Neurospora crassa NCU08549 (UDP-galactose 4-epimerase) [Q7SBK1]

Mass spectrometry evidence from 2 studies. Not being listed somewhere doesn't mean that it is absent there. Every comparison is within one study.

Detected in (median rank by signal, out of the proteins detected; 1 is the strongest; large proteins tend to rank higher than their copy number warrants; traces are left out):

  conidia	rank 610 of 3600 (1 study)
  mycelium	rank 880 of 3600 (1 study)
  cultured cells	rank 1700 of 3600 (1 study)